Title: Rattus norvegicus Crocc (Ciliary rootlet coiled-coil, rootletin)

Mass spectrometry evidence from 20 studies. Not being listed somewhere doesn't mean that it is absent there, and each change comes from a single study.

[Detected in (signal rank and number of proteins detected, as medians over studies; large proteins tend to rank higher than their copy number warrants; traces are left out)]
retina [#18 of 350 (1 study)]
ependymal cells [#34 of 1100 (1 study)]
prostate [#400 of 3900 (1 study)]
nucleus accumbens [#1300 of 4600 (1 study)]
left ventricle [#1900 of 5400 (1 study)]
heart primordium [#2200 of 7200 (1 study)]
kidney [#2200 of 6500 (2 studies, 2200 to 2300)]
heart [#2300 of 5500 (2 studies, 1200 to 3400)]
left atrium [#2800 of 5600 (1 study)]
kidney tubules [#3200 of 5900 (1 study)]
primitive heart tube [#3500 of 7100 (1 study)]
right atrium [#3200 of 5700 (1 study)]
hippocampus [#3600 of 7300 (2 studies, 2500 to 4700)]
neurointermediate lobe of pituitary [#3600 of 7300 (2 studies, 2500 to 4700)]
NR8383 cells [#3500 of 6000 (1 study)]
right ventricle [#3400 of 5300 (1 study)]
lung [#3400 of 5100 (1 study)]
glomerulus [#3800 of 6200 (1 study)]
frontal cortex [#4200 of 6700 (1 study)]

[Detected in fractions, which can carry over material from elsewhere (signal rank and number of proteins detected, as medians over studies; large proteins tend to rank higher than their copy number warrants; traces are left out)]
kidney, mitochondria [#220 of 810 (1 study)]

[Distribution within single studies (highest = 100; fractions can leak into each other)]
kidney 100, lung 48, testis 25, skeletal muscle 12
fractions of INS-1E cells: nucleus 100, cytoplasm 16, whole 10

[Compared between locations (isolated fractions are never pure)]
defect callus with scaffold vs contralateral bone, non-diabetic rats, 21 days, in femoral bone tissue of rats: 1.7x lower (n=4)
defect callus with scaffold vs contralateral bone, diabetic rats, 21 days, in femoral bone tissue of rats: 1.4x lower (n=4)
nucleus vs total lysate, in Rattus norvegicus INS-1E cells: 9.8x higher (n=3)
lung vs kidney, in Rattus norvegicus: 2.2x lower (n=4)
leg muscle vs kidney, in Rattus norvegicus: 7x lower (n=4)
testis vs kidney, in Rattus norvegicus: 3.9x lower (n=4)